**Telomere maintenance 2 (TELO2) in Chlorocebus sabaeus**

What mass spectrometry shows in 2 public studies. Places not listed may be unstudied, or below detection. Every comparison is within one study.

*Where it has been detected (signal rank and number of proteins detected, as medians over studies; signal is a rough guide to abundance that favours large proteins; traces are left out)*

• COS-7 cells — #3500 of 7900 (1 study)
• Vero E6 cells (Chlorocebus sabaeus with Severe acute respiratory syndrome coronavirus 2) — #3600 of 6100 (1 study)
• Vero E6 cells — #3700 of 6100 (1 study)